## ggt-2 – Gamma-glutamyltransferase in Pseudomonas putida

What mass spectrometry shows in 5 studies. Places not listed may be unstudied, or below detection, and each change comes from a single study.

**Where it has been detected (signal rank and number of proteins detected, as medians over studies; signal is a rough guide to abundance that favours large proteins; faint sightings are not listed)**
  cultured cells; #800 of 1800 (5 studies, 410 to 1100)

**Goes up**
  fleQ deletion vs parent strain [engineered Pseudomonas putida KT2440 strain 2162 cells]: 2.9-fold (n=4)
  gacA deletion vs parent strain [engineered Pseudomonas putida KT2440 strain 2162 cells]: 2-fold (n=4)
  acetate vs glucose as carbon source [Pseudomonas putida KT2440 wild-type strain cultures]: 11-fold (n=3)
  evolved strain LSM1 vs parental strain JE3692, both in high sugar mixture medium [cells of engineered Pseudomonas putida KT2440 strains]: 2.5-fold (n=4)
  24 h vs 8 h in tubes [Pseudomonas putida KT2440 engineered strain 2595]: 1.8-fold (n=3)

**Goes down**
  48 h vs 8 h in deepwell plates [Pseudomonas putida KT2440 engineered strain 2595]: quantified only in deepwell 8 h (n=3)